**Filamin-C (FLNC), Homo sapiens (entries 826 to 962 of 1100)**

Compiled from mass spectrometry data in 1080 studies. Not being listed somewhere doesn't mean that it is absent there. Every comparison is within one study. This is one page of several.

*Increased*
human NGN3-inducible iPSC-derived neurons (NGN3m line) differentiated in culture; day 3 vs day 0 of doxycycline-induced NGN3 differentiation: 15x (n=3)
human NGN3-inducible iPSC-derived neurons (NGN3m line) differentiated in culture; day 5 vs day 0 of doxycycline-induced NGN3 differentiation: 13x (n=3)
human Ff-I01 iPSCs differentiated into hepatocyte-like cells in 2D culture; day 4 of differentiation vs day 0 iPSCs: 2.4x (n=2)
human Ff-I01 iPSCs differentiated into hepatocyte-like cells in 2D culture; day 13 of differentiation vs day 0 iPSCs: 1.8x (n=3)
human Ff-I01 iPSCs differentiated into hepatocyte-like cells in 2D culture; day 17 of differentiation vs day 0 iPSCs: 3.1x (n=2)
human Ff-I01 iPSCs differentiated into hepatocyte-like cells in 2D culture; day 21 of differentiation vs day 0 iPSCs: 4x (n=3)
human K562 cells with SNORD127 gene inactivated; PMA vs untreated, in SNORD127-inactivated cells: 2x (n=3)
human K562 cells with SNORD98 gene inactivated; PMA vs untreated, in SNORD98-inactivated cells: 1.6x (n=4)
human K562 cells with SNORD91A gene inactivated; PMA vs untreated, in SNORD91A-inactivated cells: 2x (n=4)
kidney organoids differentiated from human induced pluripotent stem cells; day 34 vs day 22 of differentiation: 1.9x (n=3)
immortalized human KM155C25 skeletal muscle satellite cells; differentiation day 1 (24 h) vs proliferating myoblasts (day -1): 1.4x (n=3)
immortalized human KM155C25 skeletal muscle satellite cells; differentiation day 2 (48 h) vs proliferating myoblasts (day -1): 1.8x (n=3)
immortalized human KM155C25 skeletal muscle satellite cells; differentiation day 3 (72 h) vs proliferating myoblasts (day -1): 2.1x (n=3)
immortalized human KM155C25 skeletal muscle satellite cells; differentiation day 4 (96 h) vs proliferating myoblasts (day -1): 2.3x (n=3)
left ventricular myocardial tissue of human adults; aortic valve stenosis vs mitral valve regurgitation: 1.5x (n=17)
fresh-frozen tumour tissue from patients with liver or bile duct cancers; hepatocellular carcinoma vs intrahepatic cholangiocarcinoma on normal liver: 3.8x (n=6)
RIPA-soluble protein fraction of human liver tissue; severe alcohol-related hepatitis vs healthy liver: 3.3x (n=11)
RIPA-soluble protein fraction of human liver tissue; alcohol-related cirrhosis vs healthy liver: 2.6x (n=11)
lung tissue biopsies from adult patients; idiopathic pulmonary fibrosis vs control: 2.2x (n=11)
human MCF10A cells; TGF-β1 (10 days) vs untreated: 1.5x (n=2)
human MDA-MB-231 breast cancer cells; palbociclib (7 days) vs DMSO, serum-free medium for the last 24 h: 1.4x (n=3)
serum-free culture medium of human MDA-MB-231 breast cancer cells; palbociclib (7 days) vs DMSO: 1.8x (n=3)
human MDA-MB-231 breast cancer cells; Melbourne Medium vs conventional DMEM, both in 2D culture: 1.9x (n=4)
human MDA-MB-231 triple-negative breast cancer cells; TR-57 (150 nM, 48 h) vs DMSO vehicle: 1.6x (n=11)
human MDA-MB-231 breast cancer cells vs human MCF-10A breast epithelial cells; MDA-MB-231 triple-negative breast cancer cells vs non-tumorigenic MCF-10A cells: 260x (n=9)
human MDA-MB-231 triple-negative breast cancer cells; radioresistant vs parental (radiosensitive): 1.5x (n=3)
human MHH-ES-1 Ewing sarcoma cells with doxycycline-inducible EWSR1-FLI1 shRNA; doxycycline-induced EWSR1-FLI1 knockdown vs untreated: 2.8x (n=3)
human MO3.13 oligodendroglial cell line; PMA (96 h) vs untreated: 2.5x (n=3)
human MO3.13 oligodendroglial cell line; PMA vs untreated: 2.4x (n=3)
human iPSC-derived patterned motor neurons; differentiation time point 10 vs time point 1: 2.9x (n=2)
neural progenitor cells differentiated from human induced pluripotent stem cells vs human induced pluripotent stem cells; neural progenitor cells vs pluripotent stem cells: 6x (n=6)
hSYN1::dTomato-positive cells FACS-sorted from telencephalic organoids grown from human H9 dual reporter stem cells; day 120 vs day 40 in hSYN1::dTomato+ neurons: 2x (n=3)
human high-grade serous ovarian cancer cells; BCL2 inhibitor (72 h) vs DMSO: 1.6x (n=3)
formalin-fixed paraffin-embedded pancreas tissue from people; pancreatic ductal adenocarcinoma vs normal: 92x (n=9)
human PC3 prostate cancer cells vs human RWPE-1 benign prostate epithelial cells; PC3 prostate cancer cells vs benign RWPE-1 cells, both in MEM: 12x (n=3)
laser-microdissected cells from formalin-fixed prostate tissue of a patient with signet ring cell carcinoma; signet ring carcinoma cells vs non-cancerous epithelial cells: 2.5x (n=3)
human RD embryonal rhabdomyosarcoma cells; STAU1 knockdown vs control: 1.6x (n=3)
human ReNcell neural stem cells differentiated into neurons; day 3 vs day 0 of neuronal induction, 2D culture: 1.7x (n=2)
human ReNcell neural stem cells differentiated into neurons; day 8 vs day 0 of neuronal induction, 2D culture: 2.4x (n=2)
human ReNcell neural stem cells differentiated into neurons; day 18 vs day 0 of neuronal induction, 2D culture: 2x (n=2)
human induced pluripotent stem cell-derived retinal pigment epithelium monolayers; 12 h after enzymatic dissociation vs undissociated monolayer: 2x (n=3)
human induced pluripotent stem cell-derived retinal pigment epithelium monolayers; 48 h after enzymatic dissociation vs undissociated monolayer: 1.9x (n=3)
right ventricular myocardium of human hearts; HFrEF without right ventricular dysfunction vs non-failing donor hearts: 3.1x (n=10)
right ventricular myocardium of human hearts; HFrEF with right ventricular dysfunction vs non-failing donor hearts: 2.8x (n=10)
human RPE1 cells arrested in G1 with palbociclib; palbociclib alone (enlarged) vs palbociclib plus Torin1 for 6 days: 1.8x (n=3)
human RPE1 cells arrested in G1 with palbociclib; enlarged cells vs contact-inhibited cells, both in palbociclib for 6 days: 1.6x (n=3)
in vitro differentiated human SGBS adipocytes; 10 µM TBBPA vs DMSO (8 days): 1.9x (n=4)
human SH-SY5Y neuroblastoma cells; heterozygous USP7 knockout vs wild type, undifferentiated: 1.6x (n=3)
human SH-SY5Y neuroblastoma cells; heterozygous USP7 knockout vs wild type, differentiated: 1.6x (n=3)
human SH-SY5Y neuroblastoma cells; FT671 vs DMSO, undifferentiated: 4.8x (n=3)
human SKOV3-IP1 ovarian cancer cells; 500 nM decitabine vs untreated: 24x (n=3)
formalin-fixed paraffin-embedded soft tissue sarcoma tumours from patients; leiomyosarcoma vs undifferentiated pleomorphic sarcoma: 3.2x (n=10)
human SW1222 colorectal cancer cells; hypoxia vs normoxia, both at pH 6.4: 2.5x (n=3)
laser-microdissected grey matter of temporal cortex from human post-mortem brain; semantic dementia vs non-demented controls: 1.6x (n=22)
PMA-differentiated human THP-1 macrophages; MVA infection (12 h) vs mock-infected (12 h): 1.7x (n=2)
PMA-differentiated human THP-1 macrophages; MVA infection with cytosine arabinoside (12 h) vs mock-infected (12 h): 2.5x (n=2)
human U251 glioblastoma cells under continuous temozolomide treatment; temozolomide for 6 days vs untreated: 1.7x (n=5)
human U251 glioblastoma cells under continuous temozolomide treatment; temozolomide for 10 days vs untreated: 1.5x (n=5)
urine of adult people; CKD stage 5 vs healthy controls: 5.4x (n=6)
urine of adult people; CKD stage 5 vs CKD stage 1: 5.9x (n=9)
laser-microdissected formalin-fixed post-mortem human brain tissue; MS chronic inactive lesion vs control white matter: 20x (n=3)

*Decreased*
adrenal gland tissue from children; adrenocortical tumour vs normal adrenal tissue: 3.2x (n=32)
ascending colon biopsies from pediatric patients; Crohn's disease affected area vs control: 1.8x (n=32)
primary human brain astrocytes cultured from healthy cortical tissue; SARS-CoV-2 infection vs mock: 1.4x (n=3)
primary human brain astrocytes cultured from healthy cortical tissue; HIV-1 and SARS-CoV-2 co-infection vs mock: 1.5x (n=3)
primary B cells isolated from human peripheral blood and cultured; EBV infection (2 days) vs uninfected: 1.5x (n=3)
primary B cells isolated from human peripheral blood and cultured; EBV infection (4 days) vs uninfected: 1.8x (n=3)
primary B cells isolated from human peripheral blood and cultured; EBV infection (7 days) vs uninfected: 1.7x (n=3)
primary B cells isolated from human peripheral blood and cultured; EBV infection (14 days) vs uninfected: 1.7x (n=3)
primary B cells isolated from human peripheral blood and cultured; EBV infection (28 days) vs uninfected: 1.8x (n=3)
purified blood neutrophil granulocytes from humans; chronic granulomatous disease vs healthy: 1.5x (n=5)
human bone marrow-derived mesenchymal stromal cells expanded in culture; adipogenic differentiation (14 days) vs undifferentiated: 1.8x (n=5)
formalin-fixed paraffin-embedded tissue from colorectal cancer patients; primary colorectal cancer tumour vs normal colon tissue: 4.3x (n=16)
colon tissue from colorectal cancer patients; colorectal cancer tumor vs adjacent normal tissue: 3x (n=45)
colorectal adenocarcinoma tissue of colorectal cancer patients vs colonic mucosa of colorectal cancer patients; colorectal adenocarcinoma vs matched benign colonic mucosa: 2.7x (n=15)
cortical neurons differentiated from human induced pluripotent stem cells vs neural progenitor cells differentiated from human induced pluripotent stem cells; neurons vs neural progenitor cells: 5.7x (n=6)
10-week cortical organoids differentiated from human induced pluripotent stem cells vs human induced pluripotent stem cells (UCLiOO017-A-1 line); cortical organoids (IDMA medium) vs undifferentiated iPSCs: 1.9x (n=3)
cultured human cells; FBL knockdown vs scrambled control, 96 h: 1.3x (n=3)
conditioned medium of human H1299 leader subpopulation cells vs conditioned medium of human H1299 follower subpopulation cells; leader vs follower subpopulation: 2.7x (n=4)
normal human dermal fibroblasts cultured in vitro; conversion into adipocyte-like cells vs non-converted fibroblasts: 2.2x (n=6)
human neural stem cells differentiated in culture for 14 days vs human neural stem cells in culture; 14 days of differentiation (PBS) vs undifferentiated: 2.7x (n=3)
human neocortex-derived neuroepithelial stem cell cultures; 90 days of differentiation vs undifferentiated stem cells: 2.3x (n=3)
adipocytes differentiated in culture from stromal vascular fraction cells of human subcutaneous adipose tissue; rosiglitazone vs solvent control: 3.1x (n=7)
human GSC456 glioblastoma stem cells; YRDC knockdown vs control knockdown, both in high threonine medium: 1.3x (n=4)
human HCT116 colorectal cancer cells; CSC-enriched spheroids in serum-free 3D culture vs adherent parental cells in serum-containing medium: 1.6x (n=3)
human HEK293 cells; alternative oxidase expression vs none, in COX4I1/COX4I2 knockout cells: 3.2x (n=3, technical repeats)
human HFF-1 foreskin fibroblasts; HCMV infection (72 h) vs mock, in wild-type cells: 1.7x (n=4)
human HFF-1 foreskin fibroblasts; HCMV infection (72 h) vs mock, in ZAP knockout cells: 1.5x (n=4)
secreted proteins in serum-free conditioned medium of human HS-5 bone marrow stromal cells; LYN knockout vs wild type: 2.9x (n=3)
human HT-1080 fibrosarcoma cells; RSL3 vs vehicle (DMSO): 1.3x (n=3)
human Huh7 cells; 10 µM DUBTAC A1 (48 h) vs DMSO: 1.7x (n=3)
human IMR-32 neuroblastoma cells stably transduced with shRNA lentivirus; PHLDA1 silencing vs control shRNA: 1.9x (n=5)
human iPSC-derived NGN2-induced glial-free excitatory neurons (igNeurons) differentiated from iPSCs; day 21 vs day 15 of differentiation: 2.3x (n=3)
human induced pluripotent stem cells 201B7 vs human dermal fibroblasts HDF1388 in culture; iPSC 201B7 vs parental dermal fibroblasts: 19x (n=3)
infrarenal abdominal aorta tissue from human adults; aneurysm tissue without thrombus vs control aorta: 4.6x (n=5)
small extracellular vesicles from the supernatant of human iPSC-derived astrocytes; TNFα and IL-1β stimulation (14 days) vs unstimulated: 1.6x (n=5)
human iPSC-derived microglia-like cells; 1000 nM PTN vs untreated: 1.6x (n=4)
lysosomes isolated by Lyso-IP from human K562 CRISPRi cells (total lysosomal extract); ATP6V1E1 knockdown vs non-targeting control: 1.8x (n=3)
liver tissue of patients with metastatic colorectal cancer vs colon tissue of patients with metastatic colorectal cancer; liver metastasis vs normal adjacent colon mucosa: 6.8x (n=4)
human MDA-MB-231 triple-negative breast cancer cells; cisplatin-resistant vs cisplatin-sensitive: 1.6x (n=3)
human MKL-1 Merkel cell carcinoma cells; TA shRNA knockdown vs wild type (10 days): 2.4x (n=3)
chromatin-enriched fraction of human H9 naive pluripotent stem cells; DNMT3L knockout vs wild type: 1.8x (n=3)
3D neural stem cell spheroids derived from human SBAD2 iPSCs by neural induction vs human SBAD2 induced pluripotent stem cells; day 21 neural stem cells vs day 0 iPSCs: quantified only in hiPSC D0 (n=5)
pancreatic cells differentiated in vitro from human embryonic stem cell line HUES8; day 59 duct-like organoids vs day 13 pancreatic progenitors: 3.8x (n=3)
human PC-3 prostate cancer cells; long-term zinc treatment vs untreated: 4x (n=3)
bioprinted 3D vascularized placenta barrier tissue models made from primary human trophoblasts and stroma cells; late-stage vs early-stage model: 1.8x (n=3)
neurons differentiated from human pluripotent stem cells; fragile X syndrome vs control: 1.7x (n=4)
in vitro differentiated human SGBS adipocytes; 10 µM TBBPS vs DMSO (4 days): 1.5x (n=4)
in vitro differentiated human SGBS adipocytes; 10 µM TBBPS vs DMSO (8 days): 1.5x (n=4)
in vitro stimulated primary human T cells; chronic vs acute stimulation at day 8: 2x (n=3)
human naive pluripotent stem cells differentiated in 2D culture toward trophectoderm; 2% DMSO vs N2B27 medium without DMSO: 3.8x
human UM-Chor1 chordoma cells expressing Cas9; TBXT-inhibiting DARPin D4 vs control DARPin E3_5, both with non-targeting sgRNA: 1.7x (n=3)
human UM-Chor1 chordoma cells expressing Cas9; TBXT-inhibiting DARPin D4 vs control DARPin E3_5, both with IGFBP3 knockout: 1.6x (n=3)
urine of adults with obesity; two years after bariatric surgery vs before surgery: 4.4x (n=16)
human VCaP prostate cancer cells after 2 days in hormone-deprived medium; 1 nM R1881 for 28 h vs DMSO: 1.6x (n=3)
tissue-engineered human veins; reconditioning with whole blood vs decellularized: 1.3x (n=15)

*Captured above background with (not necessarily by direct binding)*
streptavidin pull-downs of biotinylated proteins from human cells expressing APEX constructs; APEX-KCNK3 pull-down vs YFP or empty-vector control: quantified only in APEX-KCNK3 (n=3)
immunoprecipitates from cultured human cells carrying a control Renilla sgRNA; DHX15 pull-down vs control IgG: 2.9x (n=3)
streptavidin pull-downs of BN2-labeled proteins from human cells with doxycycline-inducible APEX2-ILK; APEX2-ILK induced vs not induced: 2.4x (n=3)
immunoprecipitates from DSP-crosslinked human HCT116 cells; anti-Protrudin immunoprecipitation vs no-antibody control: 2.4x (n=3)
streptavidin pull-downs of APEX-ABCC4 proximity labeling in ABCC4-knockout HEK293 cells; APEX-ABCC4 vs knockout cells without APEX construct, DMSO-treated: 17x (n=2)
anti-FLAG pull-downs from human HEK-293 cells; MAGOH-Δ37 pull-down vs anti-FLAG control: 2.1x (n=3)
pull-downs from the cytoplasmic fraction of DSP-crosslinked human HEK293-F cells; anti-CCT3 IP vs mock IgG IP, cytoplasmic fraction: quantified only in cytoplasm CCT3 (n=4)
NeutrAvidin pull-downs of biotinylated proteins from human HEK293T cells expressing mitochondria-targeted BioID2 fusions; active ARL5B (Q70L) bait vs BioID2 alone: 2.2x (n=3)
streptavidin pull-downs from human HEK293T cells transiently expressing BirA* fusion proteins; BirA*-LSD1 pull-down vs BirA*-NLS: quantified only in LSD1 bait (n=3)
streptavidin pull-downs from human HEK293T cells transiently expressing BirA* fusion proteins; BirA*-PHF21A pull-down vs BirA*-NLS: quantified only in PHF21A bait (n=3)
anti-FLAG pull-downs from human HEK293T cells; induced MC089-FLAG pull-down vs empty vector pull-down: quantified only in MC089 induced (n=4)
anti-FLAG pull-downs from human HEK293T cells co-expressing FICD and PLD3; FICD-FLAG pull-down vs untagged FICD control: quantified only in FICD-FLAG bait (n=3)
streptavidin pull-downs from methanol-fixed human HEK293T cells expressing lamin A, labelled in trans with scFv-APEX2; SunTag-lamin A vs untagged lamin A: 2.1x (n=4)
streptavidin pull-downs from paraformaldehyde-fixed human HEK293T cells expressing lamin A, labelled in trans with scFv-APEX2; SunTag-lamin A vs untagged lamin A: 2.2x (n=3)
anti-His magnetic bead pull-downs from lysates of human Huh7 cells; His-VHHp62 pull-down vs beads without VHHp62: 2.4x (n=3)
streptavidin pull-downs of biotinylated proteins from human MRC-5/hTERT lung fibroblasts expressing TurboID fusions; IFNAR1-TurboID vs Lyn11-GFP-TurboID, no IFN-α2: 5.2x (n=2)
streptavidin pull-downs of biotinylated proteins from human MRC-5/hTERT lung fibroblasts expressing TurboID fusions; IFNAR1-TurboID vs Lyn11-GFP-TurboID, both with IFN-α2 for 60 min: 2.8x (n=3)
streptavidin pull-downs of biotinylated proteins from human MRC-5/hTERT lung fibroblasts expressing TurboID fusions; IFNAR2-TurboID vs Lyn11-GFP-TurboID, no IFN-α2: 5.1x (n=3)
streptavidin pull-downs of biotinylated proteins from human MRC-5/hTERT lung fibroblasts expressing TurboID fusions; IFNAR2-TurboID vs Lyn11-GFP-TurboID, both with IFN-α2 for 20 min: 4.4x (n=3)
streptavidin pull-downs of biotinylated proteins from human MRC-5/hTERT lung fibroblasts expressing TurboID fusions; IFNAR2-TurboID vs Lyn11-GFP-TurboID, both with IFN-α2 for 60 min: 4.1x (n=3)
streptavidin pull-downs of biotinylated proteins from human RPE1 cells stably expressing mCherry-p62; miniTurbo-mCherry-p62 proximity labelling vs mCherry-p62 without miniTurbo: 2.1x (n=4)